LOC_Os03g63480 (Ankyrin repeat domain protein 2, putative, expressed) in Oryza sativa

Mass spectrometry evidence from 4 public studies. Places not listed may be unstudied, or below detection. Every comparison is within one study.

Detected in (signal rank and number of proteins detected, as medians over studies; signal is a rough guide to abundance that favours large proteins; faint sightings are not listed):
leaf [rank 790 of 6200 (3 studies, 610 to 3400)]
shoot (Oryza sativa with Rhizoctonia solani) [rank 1500 of 4300 (1 study)]
shoot [rank 1700 of 4300 (1 study)]
leaf (Oryza sativa with Magnaporthe oryzae) [rank 1400 of 2300 (1 study)]

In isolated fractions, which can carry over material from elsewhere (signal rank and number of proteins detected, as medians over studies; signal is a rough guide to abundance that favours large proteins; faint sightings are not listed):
shoot, extracellular vesicles [rank 880 of 3900 (1 study)]